## Hepatocyte growth factor activator serine protease (Hgfac), Mus musculus

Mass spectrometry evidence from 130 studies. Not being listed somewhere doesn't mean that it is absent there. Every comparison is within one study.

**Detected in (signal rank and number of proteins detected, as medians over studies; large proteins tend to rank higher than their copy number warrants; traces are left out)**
efferent mesenteric lymph	no. 81 of 350 (1 study)
afferent mesenteric lymph	no. 100 of 330 (1 study)
synovial fluid	no. 270 of 2000 (1 study)
blood serum	no. 120 of 350 (7 studies, 63 to 160)
ascites	no. 250 of 1500 (2 studies, 120 to 380)
blood plasma	no. 140 of 450 (18 studies, middle half 120 to 150)
urine	no. 250 of 610 (4 studies, 180 to 340)
cerebrospinal fluid	no. 410 of 1500 (6 studies, 340 to 670)
calvaria	no. 760 of 4600 (1 study)
bronchoalveolar lavage fluid	no. 490 of 1900 (2 studies, 360 to 620)
blood plasma (Mus musculus with Candida albicans)	no. 250 of 450 (1 study)
primary myoblasts	no. 1400 of 6000 (1 study)
intestinal crypts	no. 1200 of 4100 (1 study)
cecal contents (microbial community with Mus musculus)	no. 920 of 1800 (1 study)
pancreatic islets	no. 2100 of 8400 (3 studies, 1600 to 2600)
lymph node fibroblastic reticular cells	no. 1300 of 2800 (1 study)
Hoxb8-FL cells	no. 1600 of 2600 (1 study)
subcutaneous white adipose tissue	no. 2600 of 6100 (3 studies, 2100 to 3700)
bone marrow-derived macrophages	no. 3200 of 7100 (2 studies, 2900 to 3600)
C2C12 cells	no. 3300 of 7200 (1 study)
colon epithelium (Mus musculus with Citrobacter rodentium)	no. 3100 of 6300 (1 study)
distal colon	no. 3100 of 6000 (1 study)
forearm bone	no. 3200 of 6400 (1 study)
Paneth cells (Mus musculus with Salmonella enterica)	no. 2700 of 4600 (1 study)
Paneth cells	no. 2800 of 4600 (1 study)
pelvis	no. 3300 of 6100 (1 study)
brown adipose tissue	no. 3600 of 7000 (2 studies, 2200 to 4900)
heart	no. 3200 of 5300 (4 studies, 1700 to 4200)
intestinal epithelial cells	no. 3700 of 7300 (1 study)
adipose tissue	no. 3600 of 6500 (1 study)
proximal colon	no. 3500 of 5900 (1 study)
visceral adipose tissue	no. 3600 of 6400 (2 studies, 2500 to 4700)
heart left ventricle	no. 3300 of 5100 (1 study)
colon	no. 3800 of 6800 (4 studies, 110 to 6100)
cardiomyocytes	no. 3500 of 5500 (1 study)
tenocytes	no. 3800 of 6200 (1 study)
colon epithelial cells	no. 4100 of 7300 (2 studies, 3700 to 4500)
neuroblastoma tumor	no. 4400 of 8200 (2 studies, 2600 to 6200)
right atrium	no. 3600 of 5500 (2 studies, 3500 to 3800)
gonadal adipose tissue	no. 3900 of 6400 (1 study)
lung	no. 4400 of 7700 (4 studies, 2700 to 6700)
left atrium	no. 3700 of 5500 (1 study)
sciatic nerve	no. 4200 of 7000 (3 studies, 3800 to 4400)
liver	no. 4000 of 6400 (19 studies, middle half 3400 to 4200)
subcutaneous adipose tissue	no. 4900 of 8700 (1 study)
pancreas	no. 4600 of 7400 (2 studies, 4200 to 5000)
diaphragm	no. 4200 of 6100 (1 study)
large intestine	no. 4600 of 7300 (1 study)
ML-1 cells	no. 4800 of 7000 (1 study)
stomach	no. 5300 of 7700 (1 study)
kidney glomerulus	no. 5700 of 8800 (1 study)
testis	no. 6100 of 9600 (2 studies, 5000 to 7100)

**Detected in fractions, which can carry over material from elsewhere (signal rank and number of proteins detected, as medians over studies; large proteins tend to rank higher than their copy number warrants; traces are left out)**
blood serum, glycoprotein enrichment	no. 56 of 600 (1 study)
prostate organoids, culture medium	no. 43 of 310 (1 study)
pancreatic cancer cells, culture medium	no. 150 of 2800 (1 study)
blood serum, depleted of abundant proteins	no. 110 of 780 (3 studies, 92 to 190)
bone marrow neutrophils, neutrophil extracellular traps (Mus musculus with SFTS virus)	no. 370 of 4200 (1 study)
primary hepatocytes, culture medium	no. 310 of 2900 (1 study)
reprogrammed hepatocytes, culture medium	no. 280 of 1700 (1 study)
blood serum, HDL	no. 180 of 610 (1 study)
MC38 cells, culture medium	no. 380 of 1800 (1 study)
8661 pancreatic cancer cells, culture medium	no. 500 of 2600 (1 study)

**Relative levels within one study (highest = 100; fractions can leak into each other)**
fractions of 4T1 cells: motile vesicles 100, small extracellular vesicles 44, blebbisomes 24, large extracellular vesicles 9, down to 2800 g pellet 7

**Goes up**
secreted proteins in concentrated culture supernatant of mouse 9091 pancreatic cancer cells | trametinib plus nintedanib (7 days) vs untreated | 2.1-fold (n=3)
amniotic fluid of mouse fetuses | day 15 vs day 13 | 8.5-fold (n=3)
amniotic fluid of mouse fetuses | day 17 vs day 11 | 15-fold (n=3)
B cells purified from lymph nodes of adult C57BL/6 mice | anti-CD40 (40 h) vs naive | 1.7-fold (n=3)
primary CD4+ T cells from mice transduced with an empty vector | CD3/CD28 activation for 24 h vs non-stimulated, empty vector | 1.6-fold (n=4)
mitochondria isolated from liver of adult C3H/HeJ mice | DEN-induced tumor vs nontumor tissue of DEN-treated mice | 7.3-fold (n=9)
liver of mice | advanced NASH (fibrotic) vs normal | 1.7-fold (n=8)

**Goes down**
primary B cells from mouse lymph nodes | activated vs naive | quantified only in Naive (n=3)
B cells purified from lymph nodes of adult C57BL/6 mice | anti-CD40 + IL-4 (40 h) vs naive | 4.5-fold (n=3)
B cells purified from lymph nodes of adult C57BL/6 mice | anti-IgM (40 h) vs naive | quantified only in naive (n=3)
B cells purified from lymph nodes of adult C57BL/6 mice | anti-IgM + anti-CD40 (40 h) vs naive | quantified only in naive (n=3)
B cells purified from lymph nodes of adult C57BL/6 mice | anti-IgM + anti-CD40 + IL-4 (40 h) vs naive | quantified only in naive (n=3)
B cells purified from lymph nodes of adult C57BL/6 mice | anti-IgM + IL-4 (40 h) vs naive | quantified only in naive (n=3)
blood plasma of C57BL/6J wild-type mice | Candida albicans infection vs naive, in wild-type mice | 2.2-fold (n=6)
blood plasma of 8-week-old C57BL/6J wild-type mice | yeast infection (72 h) vs naive, in wild-type mice | 2.1-fold (n=6)
blood plasma of C57BL/6 (Black) mice | 5 days after Trypanosoma brucei brucei infection vs before infection, in control Black mice | 3.3-fold (n=4)
blood plasma of haptoglobin-knockout mice | 5 days after Trypanosoma brucei brucei infection vs before infection, in haptoglobin-knockout mice | 2.7-fold (n=4)
blood plasma of C57BL/6 (Black) mice | 12 days after Trypanosoma brucei brucei infection vs before infection, in control Black mice | 1.8-fold (n=3)
serum of adult male DBA/2 mice | malaria-associated ARDS at 9 days post-infection vs uninfected control | 1.5-fold (n=4)
TCA/acetone-precipitated serum of adult male DBA/2 mice | malaria-associated ARDS at 7 days post-infection vs uninfected control | 2-fold (n=4)
TCA/acetone-precipitated serum of adult male DBA/2 mice | malaria-associated ARDS at 9 days post-infection vs uninfected control | 2.5-fold (n=4)
cerebrospinal fluid of 3-month-old C57BL/6J mice | pexidartinib (PLX3397) microglia depletion vs untreated control | 1.8-fold (n=9)
kidney of C57BL/6J mice | 4 weeks vs 1 week of age | 2.4-fold (n=10)
liver of C57BL/6J mice | 4 weeks vs 1 week of age | 1.8-fold (n=10)
livers of adult female mice after 24 h fasting | hepatocyte Tsc1 knockout with RagA GTP vs wild type | 2-fold (n=4)
liver of mice | liver-specific Lonp1 knockout vs wild type | 1.6-fold (n=3)
mouse MIN6 pancreatic beta-cells | Tmed6 knockdown vs control | 1.5-fold (n=4)
conditioned medium of cultured pancreatic cancer cells derived from KPCP mouse tumors | BB94 vs DMSO | 1.9-fold (n=3)
serum-free conditioned medium of mouse RAW264.7 macrophage cells | DMXAA (4 h) vs DMSO | 2.2-fold (n=3)
subcutaneous white adipose tissue of adult male C57BL/6 mice | high-fat diet vs control diet | 1.9-fold (n=6)
subcutaneous white adipose tissue of adult male C57BL/6 mice | high-fat diet in low responders vs control diet | 2.1-fold (n=5)
subcutaneous white adipose tissue of male C57BL/6J mice | cold (5 °C) vs thermoneutral (30 °C), 3 weeks | 1.7-fold (n=5)

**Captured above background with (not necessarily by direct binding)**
anti-HA pull-downs from immortalized mouse embryonic fibroblasts | LysoTag lysosome IP vs mock IP, wild-type VPS35 | 26-fold (n=6)
anti-HA pull-downs from immortalized mouse embryonic fibroblasts | LysoTag lysosome IP vs mock IP, VPS35 D620N | 27-fold (n=6)
anti-HA pull-downs from homozygous VPS35 D620N knock-in mouse embryonic fibroblasts | LysoTag lysosome IP vs mock IP | 18-fold (n=6)

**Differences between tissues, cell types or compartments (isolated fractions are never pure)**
extracellular vesicles from mouse 4T1 breast cancer cells | MoVes vs small EVs | 2.6-fold higher (n=3)
extracellular vesicles from mouse 4T1 breast cancer cells | MoVes vs large EVs | 10-fold higher (n=3)

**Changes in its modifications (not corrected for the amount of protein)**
S89 O-GalNAc glycosylation (Q9R098): submandibular gland of six-month-old male mice | Galnt3 knockout vs wild type | 1.4-fold lower (n=2)
S90 O-GalNAc glycosylation (Q9R098): submandibular gland of six-month-old male mice | Galnt3 knockout vs wild type | 1.3-fold lower (n=2)